# Polar metabolites in mouse cerebrospinal fluid after choroid plexus SOD3 overexpression versus a GFP control

CD-1 mice received an adeno-associated virus that made the choroid plexus express either human SOD3 or GFP as a control. SOD3, extracellular superoxide dismutase, is a secreted enzyme that removes superoxide outside cells. The choroid plexus is the tissue that produces cerebrospinal fluid. In this comparison neither group received methotrexate, and cerebrospinal fluid drawn from the cisterna magna was profiled for polar metabolites by targeted HILIC LC-MS.

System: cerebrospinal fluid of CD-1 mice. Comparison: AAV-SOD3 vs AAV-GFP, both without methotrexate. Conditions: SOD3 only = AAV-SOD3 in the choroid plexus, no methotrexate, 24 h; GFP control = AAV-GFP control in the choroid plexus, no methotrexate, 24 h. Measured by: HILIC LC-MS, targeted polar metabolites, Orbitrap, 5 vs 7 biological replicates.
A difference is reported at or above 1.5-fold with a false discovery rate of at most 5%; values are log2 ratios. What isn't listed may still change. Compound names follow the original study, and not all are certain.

Of 97 compounds tested, none was higher and 1 lower in “SOD3 only” than in “GFP control”.

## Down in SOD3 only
• Saccharopine [-1.4, 5/5 agree]

Saccharopine is an intermediate of mitochondrial lysine breakdown. Each group included both male and female mice.